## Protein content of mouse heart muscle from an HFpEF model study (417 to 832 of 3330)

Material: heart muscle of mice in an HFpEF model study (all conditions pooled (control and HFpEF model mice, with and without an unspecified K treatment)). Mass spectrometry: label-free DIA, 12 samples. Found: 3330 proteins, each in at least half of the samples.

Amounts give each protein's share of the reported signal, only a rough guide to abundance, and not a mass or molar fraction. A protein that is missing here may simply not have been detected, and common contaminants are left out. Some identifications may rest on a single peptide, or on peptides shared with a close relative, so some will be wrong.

rank	gene_name	name	amount (ppm)	detected_in
417	Msn	Moesin	160	12/12
418	Tuba8	Tubulin alpha-8 chain	160	12/12
419	Glo1	Lactoylglutathione lyase	160	12/12
420	Eef1a1	Elongation factor 1-alpha 1	160	12/12
421	Anxa5	Annexin A5	160	12/12
422	Gsta4	Glutathione S-transferase A4	160	12/12
423	Lap3	Cytosol aminopeptidase	150	12/12
424	Fabp5	Fatty acid-binding protein 5	150	12/12
425	Tfam	Transcription factor A, mitochondrial	150	12/12
426	Ctnna1	Catenin alpha-1	150	12/12
427	Nutf2	Nuclear transport factor 2	150	12/12
428	Cd81	CD81 antigen	150	12/12
429	Slc25a5	ADP/ATP translocase 2	150	12/12
430	Fam136a	Protein FAM136A	150	12/12
431	Phpt1	14 kDa phosphohistidine phosphatase	150	12/12
432	Synpo	Synaptopodin	150	12/12
433	Anp32a	Acidic leucine-rich nuclear phosphoprotein 32 family member A	150	12/12
434	Iba57	Iron-sulfur cluster assembly factor IBA57, mitochondrial	150	12/12
435	Vapa	Vesicle-associated membrane protein-associated protein A	150	12/12
436	Adh5	Alcohol dehydrogenase class-3	150	12/12
437	Sorbs1	Sorbin and SH3 domain-containing protein 1	150	12/12
438	Tpm2	Tropomyosin beta chain	140	12/12
439	Ephx2	Bifunctional epoxide hydrolase 2	140	12/12
440	Cyb5a	Cytochrome b5	140	12/12
441	Ppp1cb	Serine/threonine-protein phosphatase PP1-beta catalytic subunit	140	12/12
442	Abracl	Costars family protein ABRACL	140	12/12
443	Ptgr2	Prostaglandin reductase 2	140	12/12
444	Txnl1	Thioredoxin-like protein 1	140	12/12
445	Hibch	3-hydroxyisobutyryl-CoA hydrolase, mitochondrial	140	12/12
446	Ptges2	Prostaglandin E synthase 2	140	12/12
447	Ybx1	Y-box-binding protein 1	140	12/12
448	Tln1	Talin-1	140	12/12
449	Adprhl1	Inactive ADP-ribosyltransferase ARH2	140	12/12
450	Ube2v2	Ubiquitin-conjugating enzyme E2 variant 2	140	12/12
451	Micos13	MICOS complex subunit MIC13	140	12/12
452	Tomm22	Mitochondrial import receptor subunit TOM22 homolog	140	12/12
453	Pcmt1	Protein-L-isoaspartate(D-aspartate) O-methyltransferase	140	12/12
454	Coq10a	Coenzyme Q10A	140	12/12
455	Rps14	Small ribosomal subunit protein uS11	140	12/12
456	Smyd1	Histone-lysine N-methyltransferase Smyd1	130	12/12
457	Vapb	Vesicle-associated membrane protein-associated protein B	130	12/12
458	P4hb	Protein disulfide-isomerase	130	12/12
459	St13	Hsc70-interacting protein	130	12/12
460	Nit2	Omega-amidase NIT2	130	12/12
461	Ppp2r1a	Serine/threonine-protein phosphatase 2A 65 kDa regulatory subunit A alpha isoform	130	12/12
462	Adhfe1	Hydroxyacid-oxoacid transhydrogenase, mitochondrial	130	12/12
463	Ppp1r14c	Protein phosphatase 1 regulatory subunit 14C	130	12/12
464	Tomm70	Mitochondrial import receptor subunit TOM70	130	12/12
465	Hspa4	Heat shock 70 kDa protein 4	130	12/12
466	Nqo1	NAD(P)H dehydrogenase [quinone] 1	130	12/12
467	Ppp5c	Serine/threonine-protein phosphatase 5	130	12/12
468	Fxn	Frataxin, mitochondrial	130	12/12
469	Gnas	Guanine nucleotide-binding protein G(s) subunit alpha isoforms XLas	130	12/12
470	Spr	Sepiapterin reductase	130	12/12
471	Myl6	Myosin light polypeptide 6	130	12/12
472	Ryr2	Ryanodine receptor 2	130	12/12
473	Nexn	Nexilin	130	12/12
474	Pacsin3	Protein kinase C and casein kinase II substrate protein 3	130	12/12
475	Coq6	Ubiquinone biosynthesis monooxygenase COQ6, mitochondrial	130	12/12
476	Qdpr	Dihydropteridine reductase	130	12/12
477	Rhoa	Transforming protein RhoA	120	12/12
478	Cp	Ceruloplasmin	120	12/12
479	Dctn2	Dynactin subunit 2	120	12/12
480	Apip	Methylthioribulose-1-phosphate dehydratase	120	12/12
481	Dcn	Decorin	120	12/12
482	Opa1	Dynamin-like GTPase OPA1, mitochondrial	120	12/12
483	Art3	Ecto-ADP-ribosyltransferase 3	120	12/12
484	Tns1	Tensin-1	120	12/12
485	Asrgl1	Isoaspartyl peptidase/L-asparaginase	120	12/12
486	Dnaja3	DnaJ homolog subfamily A member 3, mitochondrial	120	12/12
487	Hnrnpm	Heterogeneous nuclear ribonucleoprotein M	120	12/12
488	Dnm1l	Dynamin-1-like protein	120	12/12
489	Acaa1a	3-ketoacyl-CoA thiolase A, peroxisomal	120	12/12
490	Coq7	NADPH-dependent 3-demethoxyubiquinone 3-hydroxylase, mitochondrial	120	12/12
491	Ahcy	Adenosylhomocysteinase	120	12/12
492	Coa3	Cytochrome c oxidase assembly factor 3 homolog, mitochondrial	120	12/12
493	Rpl6	Large ribosomal subunit protein eL6	120	12/12
494	Slc8a1	Sodium/calcium exchanger 1	120	12/12
495	Ndufa11	NADH dehydrogenase [ubiquinone] 1 alpha subcomplex subunit 11	120	12/12
496	Glod4	Glyoxalase domain-containing protein 4	120	12/12
497	Dync1h1	Cytoplasmic dynein 1 heavy chain 1	120	12/12
498	Myh9	Myosin-9	120	12/12
499	Cisd2	CDGSH iron-sulfur domain-containing protein 2	120	12/12
500	Eef1b	Elongation factor 1-beta	120	12/12
501	S100a13	Protein S100-A13	120	12/12
502	Perm1	PGC-1 and ERR-induced regulator in muscle protein 1	120	12/12
503	Psap	Prosaposin	110	12/12
504	Dag1	Dystroglycan 1	110	12/12
505	Tmem65	Transmembrane protein 65	110	12/12
506	Nsfl1c	NSFL1 cofactor p47	110	12/12
507	Slc25a13	Electrogenic aspartate/glutamate antiporter SLC25A13, mitochondrial	110	12/12
508	Tmsb4x	Thymosin beta-4	110	12/12
509	Mavs	Mitochondrial antiviral-signaling protein	110	12/12
510	Rps6	Small ribosomal subunit protein eS6	110	12/12
511	Arpc5l	Actin-related protein 2/3 complex subunit 5-like protein	110	12/12
512	Hopx	Homeodomain-only protein	110	12/12
513	Synpo2l	Synaptopodin 2-like protein	110	12/12
514	Aimp1	Aminoacyl tRNA synthase complex-interacting multifunctional protein 1	110	12/12
515	Sgcb	Beta-sarcoglycan	110	12/12
516	Dnpep	Aspartyl aminopeptidase	110	12/12
517	Serpinh1	Serpin H1	110	12/12
518	Glud1	Glutamate dehydrogenase 1, mitochondrial	110	12/12
519	Bola1	BolA-like protein 1	110	12/12
520	Acad9	Complex I assembly factor ACAD9, mitochondrial	110	12/12
521	Gyg1	Glycogenin-1	110	12/12
522	Rpl23a	Large ribosomal subunit protein uL23	110	12/12
523	Lypla1	Acyl-protein thioesterase 1	110	12/12
524	Tagln	Transgelin	110	12/12
525	Nmt1	Glycylpeptide N-tetradecanoyltransferase 1	110	12/12
526	Ube2d3	Ubiquitin-conjugating enzyme E2 D3	110	12/12
527	Gcsh	Glycine cleavage system H protein, mitochondrial	110	12/12
528	Fah	Fumarylacetoacetase	110	12/12
529	Hsp90b1	Endoplasmin	110	12/12
530	Q8VE95	UPF0598 protein C8orf82 homolog	110	12/12
531	Ces1d	Carboxylesterase 1D	110	12/12
532	Anp32b	Acidic leucine-rich nuclear phosphoprotein 32 family member B	110	12/12
533	Mlip	Muscular LMNA-interacting protein	110	12/12
534	Tubb6	Tubulin beta-6 chain	110	12/12
535	Nap1l4	Nucleosome assembly protein 1-like 4	110	12/12
536	Pdlim1	PDZ and LIM domain protein 1	110	12/12
537	Hccs	Holocytochrome c-type synthase	110	12/12
538	Rnh1	Ribonuclease inhibitor	100	12/12
539	Ehd1	EH domain-containing protein 1	100	12/12
540	Bpgm	Bisphosphoglycerate mutase	100	12/12
541	Oat	Ornithine aminotransferase, mitochondrial	100	12/12
542	Txnrd2	Thioredoxin reductase 2, mitochondrial	100	12/12
543	Dut	Deoxyuridine 5'-triphosphate nucleotidohydrolase	100	12/12
544	Psma6	Proteasome subunit alpha type-6	100	12/12
545	Lum	Lumican	100	12/12
546	Rtn4ip1	NAD(P)H oxidoreductase RTN4IP1, mitochondrial	100	12/12
547	Gc	Vitamin D-binding protein	100	12/12
548	Rpl13	Large ribosomal subunit protein eL13	100	12/12
549	Bcam	Basal cell adhesion molecule	100	12/12
550	Slc25a20	Mitochondrial carnitine/acylcarnitine carrier protein	100	12/12
551	Vamp3	Vesicle-associated membrane protein 3	100	12/12
552	Akr1b10	Aldo-keto reductase family 1, member B10 (aldose reductase)	100	12/12
553	Nedd8	Ubiquitin-like protein NEDD8	100	12/12
554	Hk2	Hexokinase-2	100	12/12
555	Srsf3	Serine/arginine-rich splicing factor 3	100	12/12
556	Cdc42	Cell division control protein 42 homolog	100	12/12
557	Fhl1	Four and a half LIM domains protein 1	100	12/12
558	Rps12	Small ribosomal subunit protein eS12	100	12/12
559	Ywhah	14-3-3 protein eta	100	12/12
560	Lsm4	U6 snRNA-associated Sm-like protein LSm4	100	12/12
561	Mcee	Methylmalonyl-CoA epimerase, mitochondrial	100	12/12
562	Psmb6	Proteasome subunit beta type-6	100	12/12
563	Flna	Filamin-A	100	12/12
564	Prxl2b	Prostamide/prostaglandin F synthase	99	12/12
565	Lyrm4	LYR motif-containing protein 4	99	12/12
566	Lonp1	Lon protease homolog, mitochondrial	99	12/12
567	Psma2	Proteasome subunit alpha type-2	99	12/12
568	Nudt8	Mitochondrial coenzyme A diphosphatase NUDT8	98	12/12
569	Ube2m	NEDD8-conjugating enzyme Ubc12	98	12/12
570	Vwa8	von Willebrand factor A domain-containing protein 8	98	12/12
571	Stx12	Syntaxin-12	98	12/12
572	Rpl12	Large ribosomal subunit protein uL11	97	12/12
573	Ehd4	EH domain-containing protein 4	97	12/12
574	Lpl	Lipoprotein lipase	97	12/12
575	Ndufaf4	NADH dehydrogenase [ubiquinone] 1 alpha subcomplex assembly factor 4	96	12/12
576	Psme2	Proteasome activator complex subunit 2	96	12/12
577	Mapt	Microtubule-associated protein tau	96	12/12
578	Atad1	Outer mitochondrial transmembrane helix translocase	95	12/12
579	Ugp2	UTP--glucose-1-phosphate uridylyltransferase	95	12/12
580	Jup	Junction plakoglobin	94	12/12
581	Psme1	Proteasome activator complex subunit 1	94	12/12
582	Rps3a	Small ribosomal subunit protein eS1	94	12/12
583	Rpl26	Large ribosomal subunit protein uL24	93	12/12
584	Hnrnpab	Heterogeneous nuclear ribonucleoprotein A/B	93	12/12
585	Mlycd	Malonyl-CoA decarboxylase, mitochondrial	93	12/12
586	Slc2a4	Solute carrier family 2, facilitated glucose transporter member 4	93	12/12
587	Rpl22	Large ribosomal subunit protein eL22	93	12/12
588	Rab7a	Ras-related protein Rab-7a	92	12/12
589	Slc27a1	Long-chain fatty acid transport protein 1	92	12/12
590	Pdia6	Protein disulfide-isomerase A6	92	12/12
591	Lzic	Protein LZIC	92	12/12
592	Abhd11	sn-1-specific diacylglycerol lipase ABHD11	92	12/12
593	Txlnb	Beta-taxilin	92	12/12
594	Mrpl11	Large ribosomal subunit protein uL11m	92	12/12
595	Tsfm	Elongation factor Ts, mitochondrial	91	12/12
596	Lrpprc	Leucine-rich PPR motif-containing protein, mitochondrial	91	12/12
597	Clpp	ATP-dependent Clp protease proteolytic subunit, mitochondrial	91	12/12
598	Lmna	Prelamin-A/C	91	12/12
599	Rps8	Small ribosomal subunit protein eS8	91	12/12
600	Cand2	Cullin-associated NEDD8-dissociated protein 2	91	12/12
601	Acp1	Low molecular weight phosphotyrosine protein phosphatase	91	12/12
602	Sgca	Alpha-sarcoglycan	91	12/12
603	Me3	NADP-dependent malic enzyme, mitochondrial	91	12/12
604	Dglucy	D-glutamate cyclase, mitochondrial	91	12/12
605	Dmd	Dystrophin	91	12/12
606	Txndc17	Thioredoxin domain-containing protein 17	90	12/12
607	Sptan1	Spectrin alpha chain, non-erythrocytic 1	90	12/12
608	Samm50	Sorting and assembly machinery component 50 homolog	90	12/12
609	Pacsin2	Protein kinase C and casein kinase substrate in neurons protein 2	90	12/12
610	Sgta	Small glutamine-rich tetratricopeptide repeat-containing protein alpha	90	12/12
611	Shmt2	Serine hydroxymethyltransferase, mitochondrial	90	12/12
612	Sccpdh	Saccharopine dehydrogenase-like oxidoreductase	90	12/12
613	Csrp1	Cysteine and glycine-rich protein 1	89	12/12
614	Iscu	Iron-sulfur cluster assembly enzyme ISCU	89	12/12
615	Acsl6	Long-chain-fatty-acid--CoA ligase 6	89	12/12
616	Lyrm7	Complex III assembly factor LYRM7	89	12/12
617	Chchd7	Coiled-coil-helix-coiled-coil-helix domain-containing protein 7	88	12/12
618	Me1	NADP-dependent malic enzyme	88	12/12
619	Ywhaq	14-3-3 protein theta	88	12/12
620	Gpd1l	Glycerol-3-phosphate dehydrogenase 1-like protein	88	12/12
621	Tpm4	Tropomyosin alpha-4 chain	88	12/12
622	L2hgdh	L-2-hydroxyglutarate dehydrogenase, mitochondrial	88	12/12
623	Acsf2	Medium-chain acyl-CoA ligase ACSF2, mitochondrial	88	12/12
624	Sumo2	Small ubiquitin-related modifier 2	88	12/12
625	Itga7	Integrin alpha-7	88	12/12
626	Gstk1	Glutathione S-transferase kappa 1	87	12/12
627	Ube2l3	Ubiquitin-conjugating enzyme E2 L3	87	12/12
628	Dynlrb1	Dynein light chain roadblock-type 1	87	12/12
629	Isoc1	Isochorismatase domain-containing protein 1	87	12/12
630	Coa6	Cytochrome c oxidase assembly factor 6 homolog	87	12/12
631	Plpbp	Pyridoxal phosphate homeostasis protein	86	12/12
632	Ak4	Adenylate kinase 4, mitochondrial	86	12/12
633	Glrx3	Glutaredoxin-3	85	12/12
634	Mapre3	Microtubule-associated protein RP/EB family member 3	85	12/12
635	Rps19	Small ribosomal subunit protein eS19	85	12/12
636	Eif5a	Eukaryotic translation initiation factor 5A-1	85	12/12
637	Crip1	Cysteine-rich protein 1	85	12/12
638	Nol3	Nucleolar protein 3	85	12/12
639	Metap2	Methionine aminopeptidase 2	85	12/12
640	Ufm1	Ubiquitin-fold modifier 1	85	12/12
641	Psmd9	26S proteasome non-ATPase regulatory subunit 9	85	12/12
642	Pmpcb	Mitochondrial-processing peptidase subunit beta	85	12/12
643	Ppp1r3a	Protein phosphatase 1 regulatory subunit 3A	84	12/12
644	Tmod1	Tropomodulin-1	84	12/12
645	Gmpr	GMP reductase 1	84	12/12
646	Abcb8	Mitochondrial potassium channel ATP-binding subunit	84	12/12
647	Mix23	Protein MIX23	84	12/12
648	Sgcd	Delta-sarcoglycan	83	12/12
649	Ctnnb1	Catenin beta-1	82	12/12
650	Afg3l2	Mitochondrial inner membrane m-AAA protease component AFG3L2	82	12/12
651	Unc45b	Protein unc-45 homolog B	82	12/12
652	Mpc2	Mitochondrial pyruvate carrier 2	82	12/12
653	C3	Complement C3	82	12/12
654	Cct8	T-complex protein 1 subunit theta	82	12/12
655	Hnrnpk	Heterogeneous nuclear ribonucleoprotein K	82	12/12
656	Sirt5	NAD-dependent protein deacylase sirtuin-5, mitochondrial	81	12/12
657	Akr7a2	Aflatoxin B1 aldehyde reductase member 2	81	12/12
658	Pdcd6ip	Programmed cell death 6-interacting protein	81	12/12
659	Amacr	Alpha-methylacyl-CoA racemase	81	12/12
660	Rpl11	Large ribosomal subunit protein uL5	81	12/12
661	Nceh1	Neutral cholesterol ester hydrolase 1	81	12/12
662	Tollip	Toll-interacting protein	80	12/12
663	Atp5if1	ATPase inhibitor, mitochondrial	80	12/12
664	Tcap	Telethonin	80	12/12
665	H4c1	Histone H4	80	12/12
666	Nherf2	Na(+)/H(+) exchange regulatory cofactor NHE-RF2	79	12/12
667	Anxa11	Annexin A11	79	12/12
668	Gpt	Alanine aminotransferase 1	79	12/12
669	Pfn2	Profilin-2	78	12/12
670	Eef1g	Elongation factor 1-gamma	78	12/12
671	Des	Desmin	78	12/12
672	Fblim1	Filamin-binding LIM protein 1	78	12/12
673	Fahd1	Oxaloacetate tautomerase FAHD1, mitochondrial	78	12/12
674	Ptges3	Prostaglandin E synthase 3	77	12/12
675	Nampt	Nicotinamide phosphoribosyltransferase	77	12/12
676	Apoe	Apolipoprotein E	77	12/12
677	Canx	Calnexin	77	12/12
678	Tubb5	Tubulin beta-5 chain	77	12/12
679	Rpl4	Large ribosomal subunit protein uL4	77	12/12
680	Rbpms	RNA-binding protein with multiple splicing	77	12/12
681	Gbe1	1,4-alpha-glucan-branching enzyme	76	12/12
682	Fmc1	Protein FMC1 homolog	76	12/12
683	Uchl3	Ubiquitin carboxyl-terminal hydrolase isozyme L3	76	12/12
684	Mtx2	Metaxin-2	76	12/12
685	Aldh9a1	4-trimethylaminobutyraldehyde dehydrogenase	76	12/12
686	Afdn	Afadin	75	12/12
687	Akap1	A-kinase anchor protein 1, mitochondrial	75	12/12
688	Cmc2	COX assembly mitochondrial protein 2 homolog	75	12/12
689	Cacna2d1	Voltage-dependent calcium channel subunit alpha-2/delta-1	75	12/12
690	Apoc1	Apolipoprotein C-I	75	12/12
691	Etfrf1	Electron transfer flavoprotein regulatory factor 1	75	12/12
692	Slc4a1	Band 3 anion transport protein	74	12/12
693	Psma5	Proteasome subunit alpha type-5	74	12/12
694	Echdc3	Enoyl-CoA hydratase domain-containing protein 3, mitochondrial	74	12/12
695	Clu	Clusterin	73	12/12
696	Fkbp2	Peptidyl-prolyl cis-trans isomerase FKBP2	73	12/12
697	Apeh	Acylamino-acid-releasing enzyme	73	12/12
698	Cct3	T-complex protein 1 subunit gamma	73	12/12
699	Asph	Aspartyl/asparaginyl beta-hydroxylase	73	12/12
700	Rad23b	UV excision repair protein RAD23 homolog B	73	12/12
701	Ncl	Nucleolin	72	12/12
702	Cops8	COP9 signalosome complex subunit 8	71	12/12
703	Isg15	Ubiquitin-like protein ISG15	71	12/12
704	Txn2	Thioredoxin, mitochondrial	71	12/12
705	Pcbp2	Poly(rC)-binding protein 2	71	12/12
706	Reep5	Receptor expression-enhancing protein 5	71	12/12
707	Dstn	Destrin	70	12/12
708	S100a10	Protein S100-A10	70	12/12
709	Lnpep	Leucyl-cystinyl aminopeptidase	70	12/12
710	Hras	GTPase HRas	70	12/12
711	Tango2	Transport and Golgi organization 2 homolog	70	12/12
712	Psmb2	Proteasome subunit beta type-2	69	12/12
713	Suox	Sulfite oxidase, mitochondrial	69	12/12
714	Rps10	Small ribosomal subunit protein eS10	69	12/12
715	Tuba1a	Tubulin alpha-1A chain	69	12/12
716	Timm50	Mitochondrial import inner membrane translocase subunit TIM50	69	12/12
717	Stx7	Syntaxin-7	69	12/12
718	Ank1	Ankyrin-1	69	12/12
719	Timm44	Mitochondrial import inner membrane translocase subunit TIM44	68	12/12
720	Acyp1	Acylphosphatase-1	68	12/12
721	Calu	Calumenin	68	12/12
722	Fus	RNA-binding protein FUS	68	12/12
723	Limch1	LIM and calponin homology domains-containing protein 1	67	12/12
724	Naxd	ATP-dependent (S)-NAD(P)H-hydrate dehydratase	67	12/12
725	Pdcd5	Programmed cell death protein 5	67	12/12
726	Eif4ebp1	Eukaryotic translation initiation factor 4E-binding protein 1	67	12/12
727	Wfs1	Wolframin	67	12/12
728	Eif2s1	Eukaryotic translation initiation factor 2 subunit 1	67	12/12
729	Vtn	Vitronectin	67	12/12
730	Tmx4	Thioredoxin-related transmembrane protein 4	67	12/12
731	Bckdha	2-oxoisovalerate dehydrogenase subunit alpha, mitochondrial	67	12/12
732	Popdc1	Popeye domain-containing protein 1	67	12/12
733	Psmd4	26S proteasome non-ATPase regulatory subunit 4	66	12/12
734	Cdc37	Hsp90 co-chaperone Cdc37	66	12/12
735	Phyhd1	Phytanoyl-CoA dioxygenase domain-containing protein 1	65	12/12
736	Cd300lg	CMRF35-like molecule 9	65	12/12
737	Npm1	Nucleophosmin	65	12/12
738	Fech	Ferrochelatase, mitochondrial	65	12/12
739	Timm21	Mitochondrial import inner membrane translocase subunit Tim21	65	12/12
740	Fgg	Fibrinogen gamma chain	65	12/12
741	Pgd	6-phosphogluconate dehydrogenase, decarboxylating	65	12/12
742	Mrpl49	Large ribosomal subunit protein mL49	64	12/12
743	Ywhab	14-3-3 protein beta/alpha	64	12/12
744	Fkbp4	Peptidyl-prolyl cis-trans isomerase FKBP4	64	12/12
745	Nudt7	Peroxisomal coenzyme A diphosphatase NUDT7	64	12/12
746	Elob	Elongin-B	64	12/12
747	Dpysl3	Dihydropyrimidinase-related protein 3	64	12/12
748	Rtn4	Reticulon-4	63	12/12
749	Clic5	Chloride intracellular channel protein 5	63	12/12
750	Pgrmc2	Membrane-associated progesterone receptor component 2	63	12/12
751	Rdx	Radixin	63	12/12
752	Ppp1r12b	Protein phosphatase 1 regulatory subunit 12B	63	12/12
753	Nmnat3	Nicotinamide/nicotinic acid mononucleotide adenylyltransferase 3	63	12/12
754	Cltb	Clathrin light chain B	63	12/12
755	Iars2	Isoleucine--tRNA ligase, mitochondrial	63	12/12
756	Galm	Galactose mutarotase	63	12/12
757	Synj2bp	Synaptojanin-2-binding protein	63	12/12
758	B2m	Beta-2-microglobulin	63	12/12
759	Opa3	Optic atrophy 3 protein homolog	63	12/12
760	Acy1	Aminoacylase-1	62	12/12
761	Eif1	Eukaryotic translation initiation factor 1	62	12/12
762	Capza2	F-actin-capping protein subunit alpha-2	62	12/12
763	Ndufaf2	NADH dehydrogenase [ubiquinone] 1 alpha subcomplex assembly factor 2	62	12/12
764	Usp14	Ubiquitin carboxyl-terminal hydrolase 14	62	12/12
765	Fdx1	Adrenodoxin, mitochondrial	62	12/12
766	Mrps6	Small ribosomal subunit protein bS6m	61	12/12
767	Hspa4l	Heat shock 70 kDa protein 4L	61	12/12
768	Serhl	Serine hydrolase-like protein	61	12/12
769	Palld	Palladin	61	12/12
770	Bag6	Large proline-rich protein BAG6	61	12/12
771	Myl12b	Myosin regulatory light chain 12B	60	12/12
772	Taco1	Translational activator of cytochrome c oxidase 1	60	12/12
773	Rpl7	Large ribosomal subunit protein uL30	60	12/12
774	Dnaja2	DnaJ homolog subfamily A member 2	60	12/12
775	Rpl14	Large ribosomal subunit protein eL14	60	12/12
776	Eif3j1/Eif3j2	Eukaryotic translation initiation factor 3 subunit J-A	59	12/12
777	Sri	Sorcin	59	12/12
778	Myh3	Myosin-3	59	12/12
779	Mmab	Corrinoid adenosyltransferase MMAB	59	12/12
780	Cmya5	Cardiomyopathy-associated protein 5	59	12/12
781	Osbp	Oxysterol-binding protein 1	59	12/12
782	Lamc1	Laminin subunit gamma-1	59	12/12
783	Lta4h	Leukotriene A-4 hydrolase	59	12/12
784	Prpf19	Pre-mRNA-processing factor 19	59	12/12
785	Gdi2	Rab GDP dissociation inhibitor beta	59	12/12
786	Ppa1	Inorganic pyrophosphatase	59	12/12
787	Lmcd1	LIM and cysteine-rich domains protein 1	58	12/12
788	Psma3	Proteasome subunit alpha type-3	58	12/12
789	Fahd2a	Oxaloacetate tautomerase Fahd2a, mitochondrial	58	12/12
790	Psma1	Proteasome subunit alpha type-1	58	12/12
791	Snrpe	Small nuclear ribonucleoprotein E	58	11/12
792	Rab14	Ras-related protein Rab-14	58	12/12
793	Get3	ATPase GET3	58	12/12
794	Gnb2	Guanine nucleotide-binding protein G(I)/G(S)/G(T) subunit beta-2	58	12/12
795	Sh3glb1	Endophilin-B1	58	12/12
796	Anxa7	Annexin A7	58	12/12
797	Psmb4	Proteasome subunit beta type-4	57	12/12
798	Ewsr1	RNA-binding protein EWS	57	12/12
799	Sdhaf4	Succinate dehydrogenase assembly factor 4, mitochondrial	57	12/12
800	Sdhaf2	Succinate dehydrogenase assembly factor 2, mitochondrial	57	12/12
801	Sh3bgr	SH3 domain-binding glutamic acid-rich protein	57	12/12
802	Mtpn	Myotrophin	57	12/12
803	Pdk2	[Pyruvate dehydrogenase (acetyl-transferring)] kinase isozyme 2, mitochondrial	57	12/12
804	Pgrmc1	Membrane-associated progesterone receptor component 1	57	12/12
805	Tmem143	Transmembrane protein 143	57	12/12
806	Cap2	Adenylyl cyclase-associated protein 2	57	12/12
807	Sypl1	Synaptophysin-like protein 1	57	12/12
808	Ambp	Protein AMBP	57	12/12
809	Rab11b	Ras-related protein Rab-11B	56	12/12
810	Bphl	Serine hydrolase BPHL	56	12/12
811	Ssr1	Translocon-associated protein subunit alpha	56	12/12
812	Mrpl58	Large ribosomal subunit protein mL62	56	12/12
813	Hmgcl	Hydroxymethylglutaryl-CoA lyase, mitochondrial	56	12/12
814	Manf	Mesencephalic astrocyte-derived neurotrophic factor	55	12/12
815	Ptms	Parathymosin	55	12/12
816	Myh11	Myosin-11	55	12/12
817	Acox1	Peroxisomal acyl-coenzyme A oxidase 1	55	12/12
818	Tpd52l2	Tumor protein D54	55	12/12
819	Dpep1	Dipeptidase 1	55	12/12
820	Grb2	Growth factor receptor-bound protein 2	55	12/12
821	Plg	Plasminogen	55	12/12
822	Clip1	CAP-Gly domain-containing linker protein 1	55	12/12
823	Ighm	Immunoglobulin heavy constant mu	55	12/12
824	Palmd	Palmdelphin	55	12/12
825	Idh1	Isocitrate dehydrogenase [NADP] cytoplasmic	55	12/12
826	As3mt	Arsenite methyltransferase	54	12/12
827	Cnpy2	Protein canopy homolog 2	54	12/12
828	Bckdhb	2-oxoisovalerate dehydrogenase subunit beta, mitochondrial	54	12/12
829	Gpx1	Glutathione peroxidase 1	54	12/12
830	F2	Prothrombin	54	12/12
831	Ubxn1	UBX domain-containing protein 1	54	12/12
832	Hsp90aa1	Heat shock protein HSP 90-alpha	54	12/12